CCT3 (T-complex protein 1 subunit gamma) in Drosophila melanogaster

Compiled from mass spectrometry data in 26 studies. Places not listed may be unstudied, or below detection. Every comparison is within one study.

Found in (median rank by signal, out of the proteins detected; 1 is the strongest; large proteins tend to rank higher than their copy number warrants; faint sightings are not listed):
* preblastoderm embryo extract: #23 of 2500 (1 study)
* S2R+ cells: #72 of 4200 (1 study)
* embryo: #66 of 1600 (1 study)
* S2 cells: #98 of 1400 (1 study)
* S2 cells (Drosophila melanogaster with Cricket paralysis virus): #100 of 1400 (1 study)
* testis: #260 of 5700 (1 study)
* trachea: #100 of 700 (1 study)
* larva: #350 of 5100 (2 studies, 210 to 490)
* prepupa: #430 of 6900 (1 study)
* head: #720 of 4600 (4 studies, 170 to 1000)
* flight muscle: #520 of 2200 (1 study)
* midgut: #440 of 1400 (3 studies, 390 to 770)
* whole body: #790 of 3100 (3 studies, 260 to 880)

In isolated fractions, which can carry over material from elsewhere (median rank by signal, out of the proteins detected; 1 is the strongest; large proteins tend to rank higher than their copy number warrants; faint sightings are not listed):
* ovarian somatic cells, chromatin: #31 of 690 (1 study)
* L2-4 cells, cytoplasm: #160 of 3300 (1 study)
* L2-4 cells, membranes: #170 of 3900 (1 study)
* L2-4 cells, soluble nuclear extract: #200 of 3800 (1 study)
* S2 cells, lipid droplets: #240 of 4100 (1 study)
* L2-4 cells, chromatin: #240 of 3400 (1 study)
* brain, mitochondria: #290 of 2000 (1 study)
* L2-4 cells, final pellet: #510 of 3300 (1 study)
* Kc167 cells, nucleus: #1000 of 3600 (1 study)

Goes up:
* P. entomophila infection (16 h) vs uninfected, in dissected guts of adult male Drosophila melanogaster: 1.8x (n=5)
* P. entomophila infection (16 h) vs uninfected, in dissected guts of adult female Drosophila melanogaster: 2.7x (n=5)

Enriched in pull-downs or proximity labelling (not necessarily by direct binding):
* Sickie co-immunoprecipitation vs mCherry control, in co-immunoprecipitates from Drosophila melanogaster tissue: quantified only in Sickie pull-down (n=3)
* anti-dCoREST pull-down vs IgG control, in anti-dCoREST pull-downs from nuclear extracts of Drosophila melanogaster S2 cells: 8.7x (n=4)

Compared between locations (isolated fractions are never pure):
* jump muscle vs flight muscle, in Drosophila melanogaster: 1.4x higher (n=2)